RAB2A (RAB2A, member RAS oncogene family), Bos taurus

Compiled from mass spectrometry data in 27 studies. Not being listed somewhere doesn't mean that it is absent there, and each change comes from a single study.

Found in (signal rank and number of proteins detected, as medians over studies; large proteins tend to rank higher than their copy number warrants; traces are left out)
• sperm [no. 65 of 1700 (3 studies, 61 to 190)]
• myoblasts [no. 150 of 4800 (1 study)]
• embryo [no. 110 of 1700 (1 study)]
• 8-12 cell embryo [no. 140 of 1600 (1 study)]
• 4-6 cell embryo [no. 160 of 1600 (1 study)]
• kidney [no. 470 of 5200 (1 study)]
• arcuate nucleus [no. 530 of 4300 (1 study)]
• endometrial epithelial cells [no. 330 of 1700 (1 study)]
• corpus luteum [no. 350 of 1700 (1 study)]
• submandibular gland [no. 480 of 3100 (1 study)]
• anterior pituitary [no. 540 of 3800 (1 study)]
• oocytes [no. 280 of 840 (1 study)]
• MDBK cells [no. 600 of 3100 (1 study)]
• MDBK cells (Bos taurus with Caprine alphaherpesvirus 1) [no. 610 of 3100 (1 study)]
• blastocyst [no. 510 of 2200 (2 studies, 340 to 670)]
• sour cream (microbial community with Bos taurus) [no. 230 of 400 (1 study)]
• cerebral cortex [no. 430 of 1200 (1 study)]
• milk [no. 270 of 400 (1 study)]
• rumen epithelium [no. 780 of 3000 (1 study)]
• granulosa cells [no. 1000 of 4100 (1 study)]
• cumulus cells [no. 1200 of 2100 (1 study)]
• testis [no. 2100 of 4400 (1 study)]

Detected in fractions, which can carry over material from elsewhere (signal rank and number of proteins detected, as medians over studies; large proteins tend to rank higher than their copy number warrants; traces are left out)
• seminal plasma, extracellular vesicles [no. 82 of 1800 (1 study)]
• rod outer segments, membranes [no. 170 of 2900 (1 study)]
• lens cortex, insoluble fraction [no. 160 of 1200 (1 study)]
• heart, mitochondria [no. 370 of 3500 (1 study)]
• BL20 cells, extracellular vesicles (Bos taurus with Theileria annulata) [no. 240 of 810 (1 study)]
• blood serum, filter-retained particles [no. 290 of 1100 (1 study)]

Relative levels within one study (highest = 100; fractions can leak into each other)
• ovarian cortex decellularized extracellular matrix 100, oviduct decellularized extracellular matrix 72, ovarian medulla decellularized extracellular matrix 61, endometrium decellularized extracellular matrix 49

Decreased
• blastocyst vs 8-12 cell stage — pools of 4 in vivo-developed embryos from Holstein donor cows — 2.9x (n=4)

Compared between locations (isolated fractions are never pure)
• outer cortex region 2 vs inner cortex — insoluble fraction of lens cortex fiber cells from bovine lenses — 1.8x higher (n=4)
• ovarian cortex vs ovarian medulla — Bos taurus decellularized extracellular matrix — 1.7x higher (n=10)